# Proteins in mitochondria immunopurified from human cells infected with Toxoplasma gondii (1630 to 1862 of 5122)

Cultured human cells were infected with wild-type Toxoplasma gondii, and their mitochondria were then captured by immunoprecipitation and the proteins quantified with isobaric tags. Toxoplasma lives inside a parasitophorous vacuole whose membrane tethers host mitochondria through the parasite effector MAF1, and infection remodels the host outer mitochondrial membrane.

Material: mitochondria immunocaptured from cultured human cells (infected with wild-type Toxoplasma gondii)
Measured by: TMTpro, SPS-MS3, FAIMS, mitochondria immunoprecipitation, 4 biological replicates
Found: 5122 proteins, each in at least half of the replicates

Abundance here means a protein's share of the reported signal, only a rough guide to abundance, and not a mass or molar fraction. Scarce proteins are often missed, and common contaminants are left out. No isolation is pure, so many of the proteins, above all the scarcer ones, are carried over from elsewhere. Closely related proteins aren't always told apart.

| gene name | protein id | protein | organism | share (ppm) | known location |
| --- | --- | --- | --- | --- | --- |
| RPS21 | P63220 | Small ribosomal subunit protein eS21 | Homo sapiens | 72 | cytoplasm and cytosol |
| ZNF581 | Q9P0T4 | Zinc finger protein 581 | Homo sapiens | 72 | nucleus |
| SYNCRIP | O60506 | Heterogeneous nuclear ribonucleoprotein Q | Homo sapiens | 72 | cytoplasm and microsome |
| TGGT1_291630 | S7VXG3 | Uncharacterized protein | Toxoplasma gondii | 72 |  |
| TRIP12 | Q14669 | E3 ubiquitin-protein ligase TRIP12 | Homo sapiens | 72 | nucleus and nucleoplasm |
| JUP | P14923 | Junction plakoglobin | Homo sapiens | 72 | cell junction and adherens junction |
| GPATCH2 | Q9NW75 | G patch domain-containing protein 2 | Homo sapiens | 71 | nucleus and nucleolus |
| PPOX | P50336 | Protoporphyrinogen oxidase | Homo sapiens | 71 | mitochondrion |
| RCC1 | P18754 | Regulator of chromosome condensation | Homo sapiens | 71 | nucleus and chromosome |
| ANXA5 | P08758 | Annexin A5 | Homo sapiens | 71 |  |
| CEP290 | O15078 | Centrosomal protein of 290 kDa | Homo sapiens | 71 | cytoplasm and cytoskeleton |
| MRPS12 | O15235 | Small ribosomal subunit protein uS12m | Homo sapiens | 71 | mitochondrion |
| SRPK2 | P78362 | SRSF protein kinase 2 | Homo sapiens | 71 | cytoplasm and nucleus |
| MDC1 | Q14676 | Mediator of DNA damage checkpoint protein 1 | Homo sapiens | 71 | nucleus and chromosome |
| BUD31 | P41223 | Protein BUD31 homolog | Homo sapiens | 71 | nucleus |
| CUX1 | P39880 | Homeobox protein cut-like 1 | Homo sapiens | 70 | nucleus |
| UPF1 | Q92900 | Regulator of nonsense transcripts 1 | Homo sapiens | 70 | cytoplasm and p-body |
| BCKDK | O14874 | Branched-chain alpha-ketoacid dehydrogenase kinase | Homo sapiens | 70 | mitochondrion |
| FMR1 | Q06787 | Fragile X messenger ribonucleoprotein 1 | Homo sapiens | 70 | cytoplasm and cytoplasmic ribonucleoprotein granule |
| ZC3H14 | Q6PJT7 | Zinc finger CCCH domain-containing protein 14 | Homo sapiens | 70 | nucleus and cytoplasm |
| WDR74 | Q6RFH5 | WD repeat-containing protein 74 | Homo sapiens | 70 | nucleus and nucleolus |
| POFUT1 | Q9H488 | GDP-fucose protein O-fucosyltransferase 1 | Homo sapiens | 70 | endoplasmic reticulum |
| MMP24OS | A0A0U1RRL7 | Protein MMP24OS | Homo sapiens | 70 |  |
| SHC1 | P29353 | SHC-transforming protein 1 | Homo sapiens | 70 | cytoplasm and cell junction |
| TGGT1_211290 | S7UKJ6 | Rhoptry protein ROP15 | Toxoplasma gondii | 70 |  |
| RNF2 | Q99496 | E3 ubiquitin-protein ligase RING2 | Homo sapiens | 70 | nucleus and cytoplasm |
| TAF6 | P49848 | Transcription initiation factor TFIID subunit 6 | Homo sapiens | 70 | nucleus |
| FAM193B | Q96PV7 | Protein FAM193B | Homo sapiens | 70 | cytoplasm and nucleus |
| RPF1 | Q9H9Y2 | Ribosome production factor 1 | Homo sapiens | 69 | nucleus and nucleolus |
| ROBO1 | Q9Y6N7 | Roundabout homolog 1 | Homo sapiens | 69 | cell membrane and cell projection |
| TGGT1_232250 | S7V3B9 | Catalase | Toxoplasma gondii | 69 |  |
| PISD | Q9UG56 | Phosphatidylserine decarboxylase proenzyme, mitochondrial | Homo sapiens | 69 | mitochondrion and cytoplasm |
| QRSL1 | Q9H0R6 | Glutamyl-tRNA(Gln) amidotransferase subunit A, mitochondrial | Homo sapiens | 69 | mitochondrion |
| ZBTB7A | O95365 | Zinc finger and BTB domain-containing protein 7A | Homo sapiens | 69 | nucleus |
| NAPG | Q99747 | Gamma-soluble NSF attachment protein | Homo sapiens | 69 | membrane and Golgi |
| TGGT1_262960 | A0A125YMZ9 | Putative U1 snRNP-associated protein Usp106 | Toxoplasma gondii | 69 |  |
| HMGN2 | P05204 | Non-histone chromosomal protein HMG-17 | Homo sapiens | 69 | nucleus and cytoplasm |
| TGGT1_289530 | A0A125YMW0 | Ribosomal protein RPL19 | Toxoplasma gondii | 69 |  |
| HSPH1 | Q92598 | Heat shock protein 105 kDa | Homo sapiens | 69 | cytoplasm |
| TAF3 | Q5VWG9 | Transcription initiation factor TFIID subunit 3 | Homo sapiens | 69 | nucleus |
| COMTD1 | Q86VU5 | Catechol O-methyltransferase domain-containing protein 1 | Homo sapiens | 69 | membrane |
| CEP83 | Q9Y592 | Centrosomal protein of 83 kDa | Homo sapiens | 69 | cytoplasm and cytoskeleton |
| KIFC3 | Q9BVG8 | Kinesin-like protein KIFC3 | Homo sapiens | 68 | cell junction and adherens junction |
| TAF4 | O00268 | Transcription initiation factor TFIID subunit 4 | Homo sapiens | 68 | nucleus |
| AP2B1 | P63010 | AP-2 complex subunit beta | Homo sapiens | 68 | cell membrane and membrane |
| MARS2 | Q96GW9 | Methionine--tRNA ligase, mitochondrial | Homo sapiens | 68 | mitochondrion |
| TRMT61B | Q9BVS5 | tRNA (adenine(58)-N(1))-methyltransferase, mitochondrial | Homo sapiens | 68 | mitochondrion |
| SPRYD4 | Q8WW59 | SPRY domain-containing protein 4 | Homo sapiens | 68 |  |
| MIF | P14174 | Macrophage migration inhibitory factor | Homo sapiens | 68 | secreted and cytoplasm |
| POLR2A | P24928 | DNA-directed RNA polymerase II subunit RPB1 | Homo sapiens | 68 | nucleus and cytoplasm |
| NOL6 | Q9H6R4 | Nucleolar protein 6 | Homo sapiens | 68 | nucleus and nucleolus |
| HSPA6/HSPA7 | P17066 | Heat shock 70 kDa protein 6 | Homo sapiens | 68 |  |
| STMN1 | P16949 | Stathmin | Homo sapiens | 68 | cytoplasm and cytoskeleton |
| DNAJB12 | J3KPS0 | DnaJ (Hsp40) homolog, subfamily B, member 12, isoform CRA_c | Homo sapiens | 68 |  |
| TGGT1_313390 | S7UT72 | Ribosomal protein RPL6 | Toxoplasma gondii | 68 |  |
| ERH | P84090 | Enhancer of rudimentary homolog | Homo sapiens | 68 | nucleus |
| PCSK1 | P29120 | Neuroendocrine convertase 1 | Homo sapiens | 67 | cytoplasmic vesicle and secretory vesicle |
| MTMR3 | Q13615 | Phosphatidylinositol-3,5-bisphosphate 3-phosphatase MTMR3 | Homo sapiens | 67 | cytoplasm and cytosol |
| TIMM21 | Q9BVV7 | Mitochondrial import inner membrane translocase subunit Tim21 | Homo sapiens | 67 | mitochondrion |
| SSRP1 | Q08945 | FACT complex subunit SSRP1 | Homo sapiens | 67 | nucleus and nucleolus |
| IGFBP7 | Q16270 | Insulin-like growth factor-binding protein 7 | Homo sapiens | 67 | secreted |
| PDE3A | Q14432 | cGMP-inhibited 3',5'-cyclic phosphodiesterase 3A | Homo sapiens | 67 | membrane and cytoplasm |
| SELENOS | Q9BQE4 | Selenoprotein S | Homo sapiens | 67 | endoplasmic reticulum and cytoplasm |
| NDUFAF5 | Q5TEU4 | Arginine-hydroxylase NDUFAF5, mitochondrial | Homo sapiens | 67 | mitochondrion |
| SOD1 | P00441 | Superoxide dismutase [Cu-Zn] | Homo sapiens | 67 | cytoplasm and nucleus |
| CLTC | Q00610 | Clathrin heavy chain 1 | Homo sapiens | 67 | cytoplasmic vesicle membrane and membrane |
| UBXN4 | Q92575 | UBX domain-containing protein 4 | Homo sapiens | 67 | endoplasmic reticulum and nucleus |
| PDPR | Q8NCN5 | Pyruvate dehydrogenase phosphatase regulatory subunit, mitochondrial | Homo sapiens | 67 | mitochondrion |
| EIF3A | Q14152 | Eukaryotic translation initiation factor 3 subunit A | Homo sapiens | 67 | cytoplasm |
| RSAD1 | Q9HA92 | Radical S-adenosyl methionine domain-containing protein 1, mitochondrial | Homo sapiens | 67 | mitochondrion |
| FEN1 | P39748 | Flap endonuclease 1 | Homo sapiens | 66 | nucleus and nucleolus |
| FAHD2A/FAHD2B | Q96GK7 | Oxaloacetate tautomerase FAHD2A, mitochondrial | Homo sapiens | 66 | mitochondrion |
| HDHD3 | Q9BSH5 | Haloacid dehalogenase-like hydrolase domain-containing protein 3 | Homo sapiens | 66 |  |
| CDC37 | Q16543 | Hsp90 co-chaperone Cdc37 | Homo sapiens | 66 | cytoplasm |
| FAT1 | Q14517 | Protocadherin Fat 1 | Homo sapiens | 66 | cell membrane and nucleus |
| ISY1 | Q9ULR0 | Pre-mRNA-splicing factor ISY1 homolog | Homo sapiens | 66 | nucleus |
| RAB2A | P61019 | Ras-related protein Rab-2A | Homo sapiens | 66 | endoplasmic reticulum and melanosome |
| PSAP | P07602 | Prosaposin | Homo sapiens | 66 | lysosome and secreted |
| KLHDC4 | Q8TBB5 | Kelch domain-containing protein 4 | Homo sapiens | 66 |  |
| ATP5MJ | P56378 | ATP synthase F(0) complex subunit j, mitochondrial | Homo sapiens | 66 | mitochondrion |
| FARS2 | O95363 | Phenylalanine--tRNA ligase, mitochondrial | Homo sapiens | 66 | mitochondrion |
| TGGT1_313640 | A0A125YXY4 | Transmembrane protein | Toxoplasma gondii | 65 |  |
| PNPLA8 | Q9NP80 | Calcium-independent phospholipase A2-gamma | Homo sapiens | 65 | endoplasmic reticulum and mitochondrion |
| DHX15 | O43143 | ATP-dependent RNA helicase DHX15 | Homo sapiens | 65 | nucleus and nucleolus |
| CENATAC | Q86UT8 | Centrosomal AT-AC splicing factor | Homo sapiens | 65 | cytoplasm and cytoskeleton |
| ACTN1 | P12814 | Alpha-actinin-1 | Homo sapiens | 65 | cytoplasm and cytoskeleton |
| CEP43 | O95684 | Centrosomal protein 43 | Homo sapiens | 65 | cytoplasm and cytoskeleton |
| TGGT1_289380 | S7UQS3 | Transmembrane protein | Toxoplasma gondii | 65 |  |
| SS18L2 | Q9UHA2 | SS18-like protein 2 | Homo sapiens | 65 |  |
| GC | S7VVK4 | Guanylate cyclase | Toxoplasma gondii | 65 | cell membrane |
| OXSM | Q9NWU1 | 3-oxoacyl-[acyl-carrier-protein] synthase, mitochondrial | Homo sapiens | 65 | mitochondrion |
| STARD9 | Q9P2P6 | StAR-related lipid transfer protein 9 | Homo sapiens | 65 | cytoplasm and cytoskeleton |
| TSR3 | Q9UJK0 | 18S rRNA aminocarboxypropyltransferase | Homo sapiens | 65 | cytoplasm |
| GTPBP6 | O43824 | Putative GTP-binding protein 6 | Homo sapiens | 65 |  |
| SKP1 | P63208 | S-phase kinase-associated protein 1 | Homo sapiens | 64 |  |
| DDX52 | Q9Y2R4 | Probable ATP-dependent RNA helicase DDX52 | Homo sapiens | 64 | nucleus and nucleolus |
| DYNC1H1 | Q14204 | Cytoplasmic dynein 1 heavy chain 1 | Homo sapiens | 64 | cytoplasm and cytoskeleton |
| HMGXB4 | Q9UGU5 | HMG domain-containing protein 4 | Homo sapiens | 64 | nucleus |
| MT2A/MT1X/MT1M/… | P02795 | Metallothionein-2 | Homo sapiens | 64 |  |
| TGGT1_278270 | A0A125YM51 | Nucleolar protein 10 | Toxoplasma gondii | 64 |  |
| MT-CO2 | P00403 | Cytochrome c oxidase subunit 2 | Homo sapiens | 64 | mitochondrion |
| TOP3A | Q13472 | DNA topoisomerase 3-alpha | Homo sapiens | 64 | mitochondrion |
| MARCKS | P29966 | Myristoylated alanine-rich C-kinase substrate | Homo sapiens | 64 | cell membrane and cytoplasm |
| CST3 | P01034 | Cystatin-C | Homo sapiens | 64 | secreted |
| YWHAG | P61981 | 14-3-3 protein gamma | Homo sapiens | 64 | cytoplasm and cytosol |
| RNF220 | Q5VTB9 | E3 ubiquitin-protein ligase RNF220 | Homo sapiens | 64 | cytoplasm and nucleus |
| NSD3 | Q9BZ95 | Histone-lysine N-methyltransferase NSD3 | Homo sapiens | 63 | nucleus and chromosome |
| SLC16A6 | O15403 | Monocarboxylate transporter 7 | Homo sapiens | 63 | basolateral cell membrane |
| TGGT1_221510 | A0A125YPT8 | Uncharacterized protein | Toxoplasma gondii | 63 |  |
| TGGT1_262670 | A0A125YSP4 | 60S ribosomal protein L18a | Toxoplasma gondii | 63 |  |
| STX5 | Q13190 | Syntaxin-5 | Homo sapiens | 63 | endoplasmic reticulum and Golgi |
| PBXIP1 | Q96AQ6 | Pre-B-cell leukemia transcription factor-interacting protein 1 | Homo sapiens | 63 | cytoplasm and cytoskeleton |
| MARK1 | Q9P0L2 | Serine/threonine-protein kinase MARK1 | Homo sapiens | 63 | cell membrane and cytoplasm |
| CGGBP1 | Q9UFW8 | CGG triplet repeat-binding protein 1 | Homo sapiens | 63 | nucleus |
| CPSF4 | O95639 | Cleavage and polyadenylation specificity factor subunit 4 | Homo sapiens | 63 | nucleus |
| ZKSCAN1 | P17029 | Zinc finger protein with KRAB and SCAN domains 1 | Homo sapiens | 62 | nucleus |
| SLC30A9 | Q6PML9 | Proton-coupled zinc antiporter SLC30A9, mitochondrial | Homo sapiens | 62 | mitochondrion and nucleus |
| TCF25 | Q9BQ70 | Ribosome quality control complex subunit TCF25 | Homo sapiens | 62 | nucleus and cytoplasm |
| PPTC7 | Q8NI37 | Protein phosphatase PTC7 homolog | Homo sapiens | 62 | mitochondrion |
| SERF2 | P84101 | Small EDRK-rich factor 2 | Homo sapiens | 62 |  |
| NUP188 | Q5SRE5 | Nucleoporin NUP188 | Homo sapiens | 62 | nucleus and nuclear pore complex |
| TGGT1_316710 | A0A125YSE9 | Transmembrane protein | Toxoplasma gondii | 62 |  |
| SF3A2 | Q15428 | Splicing factor 3A subunit 2 | Homo sapiens | 62 | nucleus |
| HSDL1 | Q3SXM5 | Inactive hydroxysteroid dehydrogenase-like protein 1 | Homo sapiens | 62 | mitochondrion |
| RPA1 | P27694 | Replication protein A 70 kDa DNA-binding subunit | Homo sapiens | 62 | nucleus and pml body |
| HLA-A | P04439 | HLA class I histocompatibility antigen, A alpha chain | Homo sapiens | 62 | cell membrane and endoplasmic reticulum |
| WDR43 | Q15061 | WD repeat-containing protein 43 | Homo sapiens | 62 | nucleus and nucleolus |
| TOE1 | Q96GM8 | Target of EGR1 protein 1 | Homo sapiens | 62 | nucleus and nucleolus |
| DCTN2 | Q13561 | Dynactin subunit 2 | Homo sapiens | 62 | cytoplasm and cytoskeleton |
| TGGT1_231850 | A0A125YZ63 | Serine-threonine phosophatase 2C (PP2C) | Toxoplasma gondii | 62 |  |
| TGGT1_269690 | S7V563 | Transmembrane protein | Toxoplasma gondii | 62 |  |
| EPHA2 | P29317 | Ephrin type-A receptor 2 | Homo sapiens | 62 | cell membrane and cell projection |
| TUBB6 | Q9BUF5 | Tubulin beta-6 chain | Homo sapiens | 62 | cytoplasm and cytoskeleton |
| KNOP1 | Q1ED39 | Lysine-rich nucleolar protein 1 | Homo sapiens | 61 | nucleus and nucleolus |
| SUZ12 | Q15022 | Polycomb protein SUZ12 | Homo sapiens | 61 | nucleus |
| DMAC2 | Q9NW81 | Distal membrane-arm assembly complex protein 2 | Homo sapiens | 61 | mitochondrion |
| RBM17 | Q96I25 | Splicing factor 45 | Homo sapiens | 61 | nucleus |
| RAE1 | P78406 | mRNA export factor RAE1 | Homo sapiens | 61 | cytoplasm and nucleus |
| EDF1 | O60869 | Endothelial differentiation-related factor 1 | Homo sapiens | 61 | cytoplasm and nucleus |
| TGGT1_257680 | A0A125YYD3 | Calmodulin | Toxoplasma gondii | 61 |  |
| SACM1L | Q9NTJ5 | Phosphatidylinositol-3-phosphatase SAC1 | Homo sapiens | 61 | endoplasmic reticulum and Golgi |
| BASP1 | P80723 | Brain acid soluble protein 1 | Homo sapiens | 61 | cell membrane and cell projection |
| GLO1 | Q04760 | Lactoylglutathione lyase | Homo sapiens | 61 |  |
| CAV1 | Q03135 | Caveolin-1 | Homo sapiens | 61 | Golgi and cell membrane |
| DDX19A | Q9NUU7 | ATP-dependent RNA helicase DDX19A | Homo sapiens | 61 | cytoplasm and nucleus |
| LUZP1 | Q86V48 | Leucine zipper protein 1 | Homo sapiens | 61 | cytoplasm and cytoskeleton |
| UQCRQ | O14949 | Cytochrome b-c1 complex subunit 8 | Homo sapiens | 61 | mitochondrion |
| COL4A1 | P02462 | Collagen alpha-1(IV) chain | Homo sapiens | 61 | secreted and extracellular space |
| HP1BP3 | Q5SSJ5 | Heterochromatin protein 1-binding protein 3 | Homo sapiens | 61 | nucleus and chromosome |
| GATAD1 | Q8WUU5 | GATA zinc finger domain-containing protein 1 | Homo sapiens | 61 | nucleus |
| MYL12B/MYL12A | O14950 | Myosin regulatory light chain 12B | Homo sapiens | 61 |  |
| MYG1 | Q9HB07 | MYG1 exonuclease | Homo sapiens | 61 | nucleus and nucleoplasm |
| MCU | Q8NE86 | Calcium uniporter protein, mitochondrial | Homo sapiens | 61 | mitochondrion |
| ZMPSTE24 | O75844 | CAAX prenyl protease 1 homolog | Homo sapiens | 60 | endoplasmic reticulum and nucleus |
| ZNF740 | Q8NDX6 | Zinc finger protein 740 | Homo sapiens | 60 | nucleus |
| NKAPD1 | Q6ZUT1 | Uncharacterized protein NKAPD1 | Homo sapiens | 60 |  |
| QSOX2 | Q6ZRP7 | Sulfhydryl oxidase 2 | Homo sapiens | 60 | membrane and secreted |
| SDF2 | Q99470 | Stromal cell-derived factor 2 | Homo sapiens | 60 | secreted |
| NSA2 | O95478 | Ribosome biogenesis protein NSA2 homolog | Homo sapiens | 60 | nucleus and nucleolus |
| ENGASE | Q8NFI3 | Cytosolic endo-beta-N-acetylglucosaminidase | Homo sapiens | 60 | cytoplasm and cytosol |
| CLTB | P09497 | Clathrin light chain B | Homo sapiens | 60 | cytoplasmic vesicle membrane and membrane |
| KIF22 | Q14807 | Kinesin-like protein KIF22 | Homo sapiens | 60 | nucleus and cytoplasm |
| FASTKD5 | Q7L8L6 | FAST kinase domain-containing protein 5, mitochondrial | Homo sapiens | 60 | mitochondrion |
| STRAP | Q9Y3F4 | Serine-threonine kinase receptor-associated protein | Homo sapiens | 60 | cytoplasm and nucleus |
| APLP2 | Q06481 | Amyloid beta precursor like protein 2 | Homo sapiens | 60 | cell membrane and nucleus |
| MPC2 | O95563 | Mitochondrial pyruvate carrier 2 | Homo sapiens | 60 | mitochondrion |
| TGGT1_286090 | A0A125YYZ3 | Putative translation initiation factor SUI1 | Toxoplasma gondii | 60 |  |
| GSTZ1 | O43708 | Maleylacetoacetate isomerase | Homo sapiens | 60 | cytoplasm |
| ALDH3A2 | P51648 | Aldehyde dehydrogenase family 3 member A2 | Homo sapiens | 60 | microsome membrane and endoplasmic reticulum |
| SUGT1 | Q9Y2Z0 | Protein SGT1 homolog | Homo sapiens | 59 | cytoplasm and nucleus |
| MARCHF7 | Q9H992 | E3 ubiquitin-protein ligase MARCHF7 | Homo sapiens | 59 | cytoplasm |
| C1R | P00736 | Complement C1r subcomponent | Homo sapiens | 59 | secreted and cell surface |
| TGGT1_289010 | S7UQD6 | RNA recognition motif-containing protein | Toxoplasma gondii | 59 |  |
| DNAJC9 | Q8WXX5 | DnaJ homolog subfamily C member 9 | Homo sapiens | 59 | nucleus and cytoplasm |
| MTRF1L | Q9UGC7 | Peptide chain release factor 1-like, mitochondrial | Homo sapiens | 59 | mitochondrion |
| TMEM214 | Q6NUQ4 | Transmembrane protein 214 | Homo sapiens | 59 | endoplasmic reticulum |
| NIN | Q8N4C6 | Ninein | Homo sapiens | 59 | cytoplasm and cytoskeleton |
| MYO19 | Q96H55 | Unconventional myosin-XIX | Homo sapiens | 59 | mitochondrion and cytoplasm |
| PUSL1 | Q8N0Z8 | tRNA pseudouridine synthase-like 1 | Homo sapiens | 59 |  |
| PPP1R9B | Q96SB3 | Neurabin-2 | Homo sapiens | 59 | cytoplasm and cytoskeleton |
| ARCN1 | P48444 | Coatomer subunit delta | Homo sapiens | 59 | cytoplasm and Golgi |
| PPIL1 | Q9Y3C6 | Peptidyl-prolyl cis-trans isomerase-like 1 | Homo sapiens | 59 | nucleus |
| TXNRD1 | Q16881 | Thioredoxin reductase 1, cytoplasmic | Homo sapiens | 59 | cytoplasm and nucleus |
| DDX55 | Q8NHQ9 | ATP-dependent RNA helicase DDX55 | Homo sapiens | 59 | nucleus and nucleoplasm |
| IGF2R | P11717 | Cation-independent mannose-6-phosphate receptor | Homo sapiens | 58 | Golgi and endosome membrane |
| ISCA2 | Q86U28 | Iron-sulfur cluster assembly 2 homolog, mitochondrial | Homo sapiens | 58 | mitochondrion |
| SDF2L1 | Q9HCN8 | Stromal cell-derived factor 2-like protein 1 | Homo sapiens | 58 | endoplasmic reticulum |
| DOT1L | Q8TEK3 | Histone-lysine N-methyltransferase, H3 lysine-79 specific | Homo sapiens | 58 | nucleus |
| CHMP4B | Q9H444 | Charged multivesicular body protein 4b | Homo sapiens | 58 | cytoplasm and cytosol |
| TGGT1_273090 | A0A125YX44 | Cell division protein CDC48CY | Toxoplasma gondii | 58 |  |
| SCNM1 | Q9BWG6 | Sodium channel modifier 1 | Homo sapiens | 58 | nucleus and nucleoplasm |
| TGGT1_243730 | S7UG40 | Rhoptry protein ROP9 | Toxoplasma gondii | 58 |  |
| ZNF552 | Q9H707 | Zinc finger protein 552 | Homo sapiens | 58 | nucleus |
| GTPBP8 | Q8N3Z3 | GTP-binding protein 8 | Homo sapiens | 58 |  |
| RPSA | P08865 | Small ribosomal subunit protein uS2 | Homo sapiens | 58 | cell membrane and cytoplasm |
| EEF1G | P26641 | Elongation factor 1-gamma | Homo sapiens | 58 |  |
| PA2G4 | Q9UQ80 | Proliferation-associated protein 2G4 | Homo sapiens | 57 | cytoplasm and nucleus |
| RRP9 | O43818 | U3 small nucleolar RNA-interacting protein 2 | Homo sapiens | 57 | nucleus and nucleolus |
| TGGT1_235970 | A0A125YRD1 | protein-synthesizing GTPase | Toxoplasma gondii | 57 |  |
| RPL7L1 | Q6DKI1 | Ribosomal protein uL30-like | Homo sapiens | 57 |  |
| TGGT1_270510 | S7WKJ0 | asparagine--tRNA ligase | Toxoplasma gondii | 57 |  |
| DCLRE1A | Q6PJP8 | DNA cross-link repair 1A protein | Homo sapiens | 57 | nucleus |
| POLR2E | P19388 | DNA-directed RNA polymerases I, II, and III subunit RPABC1 | Homo sapiens | 57 | nucleus and nucleolus |
| CALD1 | E9PGZ1 | Caldesmon 1 | Homo sapiens | 57 |  |
| BCCIP | Q9P287 | BRCA2 and CDKN1A-interacting protein | Homo sapiens | 57 | nucleus and cytoplasm |
| THBS1 | P07996 | Thrombospondin-1 | Homo sapiens | 57 | secreted and cell surface |
| LSM6 | P62312 | U6 snRNA-associated Sm-like protein LSm6 | Homo sapiens | 57 | cytoplasm and nucleus |
| ACP1 | P24666 | Low molecular weight phosphotyrosine protein phosphatase | Homo sapiens | 57 | cytoplasm |
| EXOSC4 | Q9NPD3 | Exosome complex component RRP41 | Homo sapiens | 57 | cytoplasm and nucleus |
| XRCC5 | P13010 | X-ray repair cross-complementing protein 5 | Homo sapiens | 57 | nucleus and nucleolus |
| SEC62 | Q99442 | Translocation protein SEC62 | Homo sapiens | 57 | endoplasmic reticulum |
| MRPL12 | P52815 | Large ribosomal subunit protein bL12m | Homo sapiens | 57 | mitochondrion |
| SENP1 | Q9P0U3 | Sentrin-specific protease 1 | Homo sapiens | 57 | nucleus and cytoplasm |
| TGGT1_204530 | A0A125YJF7 | Microneme protein MIC11 | Toxoplasma gondii | 56 |  |
| ACSL1 | P33121 | Long-chain-fatty-acid--CoA ligase 1 | Homo sapiens | 56 | mitochondrion and peroxisome |
| RAB10 | P61026 | Ras-related protein Rab-10 | Homo sapiens | 56 | cytoplasmic vesicle membrane and Golgi |
| IDI1 | Q13907 | Isopentenyl-diphosphate Delta-isomerase 1 | Homo sapiens | 56 | peroxisome |
| TGGT1_249550 | S7V0E0 | Uncharacterized protein | Toxoplasma gondii | 56 |  |
| WFS1 | O76024 | Wolframin | Homo sapiens | 56 | endoplasmic reticulum and cytoplasmic vesicle |
| DMAC2L | Q99766 | ATP synthase subunit s, mitochondrial | Homo sapiens | 56 | mitochondrion |
| PHYH | O14832 | Phytanoyl-CoA dioxygenase, peroxisomal | Homo sapiens | 56 | peroxisome |
| ERCC5 | P28715 | DNA excision repair protein ERCC-5 | Homo sapiens | 56 | nucleus and chromosome |
| FXR1 | P51114 | RNA-binding protein FXR1 | Homo sapiens | 56 | cytoplasm and cytoplasmic ribonucleoprotein granule |
| IGF2BP3 | O00425 | Insulin-like growth factor 2 mRNA-binding protein 3 | Homo sapiens | 56 | nucleus and cytoplasm |
| PRPF40A | O75400 | Pre-mRNA-processing factor 40 homolog A | Homo sapiens | 56 | nucleus |
| SAFB2 | Q14151 | Scaffold attachment factor B2 | Homo sapiens | 56 | cytoplasm and nucleus |
| TGGT1_208740 | S7UIK4 | Putative microneme protein | Toxoplasma gondii | 56 |  |
| LPL | P06858 | Lipoprotein lipase | Homo sapiens | 55 | cell membrane and secreted |
| PPT1 | P50897 | Palmitoyl-protein thioesterase 1 | Homo sapiens | 55 | lysosome and secreted |
| ZKSCAN4 | Q969J2 | Zinc finger protein with KRAB and SCAN domains 4 | Homo sapiens | 55 | nucleus |
| CCDC134 | Q9H6E4 | Coiled-coil domain-containing protein 134 | Homo sapiens | 55 | endoplasmic reticulum and secreted |
| ZFR | Q96KR1 | Zinc finger RNA-binding protein | Homo sapiens | 55 | nucleus and cytoplasm |
| DKC1 | O60832 | H/ACA ribonucleoprotein complex subunit DKC1 | Homo sapiens | 55 | nucleus and nucleolus |